## Slc22a23 (Solute carrier family 22 member 23), Mus musculus

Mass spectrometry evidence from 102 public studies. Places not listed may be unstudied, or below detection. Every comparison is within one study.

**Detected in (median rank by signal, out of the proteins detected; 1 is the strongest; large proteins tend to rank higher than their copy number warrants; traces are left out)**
  podocytes | rank 1700 of 7400 (1 study)
  cortex | rank 1600 of 6700 (1 study)
  thalamus | rank 2900 of 8800 (1 study)
  cultured hippocampal neurons | rank 2100 of 4400 (1 study)
  mixed forebrain culture | rank 2000 of 3300 (1 study)
  cerebral cortex | rank 2800 of 6600 (9 studies, middle half 2000 to 3300)
  cerebellum | rank 2900 of 6500 (2 studies, 2700 to 3100)
  ventral tegmental area | rank 2200 of 3200 (1 study)
  cortical astrocytes | rank 3100 of 6500 (1 study)
  hippocampal graft (Homo sapiens with Mus musculus) | rank 3400 of 7600 (1 study)
  striatum | rank 3100 of 6500 (5 studies, 2400 to 4100)
  brain | rank 3100 of 6000 (22 studies, middle half 2600 to 3400)
  hippocampus | rank 3000 of 5700 (16 studies, middle half 2500 to 3600)
  hippocampal neurons | rank 3500 of 7300 (2 studies, 2700 to 4400)
  prefrontal cortex | rank 3100 of 5600 (4 studies, 2100 to 4000)
  cortical neurons | rank 3500 of 6900 (3 studies, 3200 to 3800)
  primary neurons | rank 4000 of 9200 (1 study)
  hepatocytes | rank 3700 of 7100 (2 studies, 2900 to 4400)
  hypothalamus | rank 3900 of 6300 (5 studies, 2200 to 4100)
  liver | rank 4300 of 7700 (10 studies, middle half 3700 to 4700)
  colon epithelial cells | rank 4300 of 6800 (3 studies, 3000 to 4800)
  kidney tubules | rank 4500 of 6600 (1 study)
  MIN6 cells | rank 5100 of 8300 (1 study)
  ML-1 cells | rank 4800 of 7100 (1 study)
  embryo head | rank 5100 of 7400 (1 study)
  kidney | rank 5300 of 7900 (3 studies, 2700 to 5300)
  retina | rank 5400 of 7700 (1 study)

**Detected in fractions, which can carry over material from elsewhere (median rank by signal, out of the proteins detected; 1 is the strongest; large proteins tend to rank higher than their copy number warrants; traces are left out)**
  cerebral cortex, synaptoneurosomes | rank 1600 of 8600 (1 study)
  cerebral cortex, synaptosomes | rank 2100 of 8100 (1 study)

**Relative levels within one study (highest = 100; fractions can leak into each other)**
  brain 100, kidney 55, liver 43
  brain 100, liver 64, kidney 36
  dorsal spinal cord 100, paw skin 5
  fractions of 4T1 cells: small extracellular vesicles 100, 2800 g pellet 58, motile vesicles 57, large extracellular vesicles 43, down to blebbisomes 17

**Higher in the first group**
  hippocampus of mice; Nrf2 knockout vs wild type: 2.2x (n=6)
  liver of male C57BL/6 mice; NPLC0393 vs no NPLC0393, both with CCl4: 1.8x (n=3)
  mouse MH22a hepatoma cells; tirapazamine-resistant subline (kept in 5 µM tirapazamine) vs parental line: 2.4x (n=3)
  polysome fraction from neocortex of CD-1 mice; E17 vs E15.5: quantified only in E17 (n=3)

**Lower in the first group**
  EpCAM+ colonic epithelial cells sorted from distal colon of C57BL/6 mice; wild-type C. rodentium-attached cells (6 dpi) vs uninfected: 1.3x (n=3)
  intestinal epithelial cells isolated from the colon of mice; wild-type Citrobacter rodentium infection vs uninfected: 1.4x (n=2)
  livers of adult female mice after 24 h fasting; hepatocyte Tsc1 knockout with RagA GTP vs wild type: 1.8x (n=4)
  cytoplasmic fraction of livers from 3-month-old C57BL/6 mice; hepatocyte-specific Atg7 knockout vs control: 2.1x

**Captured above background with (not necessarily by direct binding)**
  streptavidin pull-downs of biotinylated proteins from isolated cortical blood vessels of adult mice with astrocyte-specific AAV expression; astrocyte TurboID endfoot pull-down vs tdTomato control pull-down, both PBS-injected: quantified only in TurboID PBS (n=3)
  biotin-labeled proteins enriched from mouse cerebellum after in vivo photo-proximity labeling with GRID2 nanobody Nb381-DBF and labeling reagent 3 (Hyd-PEG4-dBt); light irradiation (100 mA) vs no light: 5.9x (n=2)
  biotin-labeled proteins enriched from mouse cerebellum after in vivo photo-proximity labeling with GRID2 nanobody Nb381-DBF and labeling reagent 3 (Hyd-PEG4-dBt); light irradiation (50 mA) vs no light: quantified only in light 50 mA (n=2)

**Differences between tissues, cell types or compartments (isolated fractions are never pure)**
  extracellular vesicles from mouse 4T1 breast cancer cells; MoVes vs small EVs: 1.6x lower (n=3)
  Mus musculus; brain capillary fraction vs whole brain lysate: 1.9x lower (n=4)
  Mus musculus; dorsal spinal cord vs dorsal root ganglia: quantified only in Spinal cord (n=6)
  Mus musculus; kidney vs brain: 1.8x lower (n=2)
  Mus musculus; kidney vs brain: 2.8x lower (n=2)
  Mus musculus; liver vs brain: 2.3x lower (n=2)
  Mus musculus; liver vs brain: 1.6x lower (n=2)
  mouse neural stem cells; nucleus vs whole cell input: 1.9x higher (n=4)

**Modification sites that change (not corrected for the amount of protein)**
  S12 phosphorylation (Q3UHH2): cultured hippocampal neurons from mouse embryos (DIV21); high KCl (56 mM, 5 min) vs low KCl (5.6 mM, 5 min): 2x higher (n=4)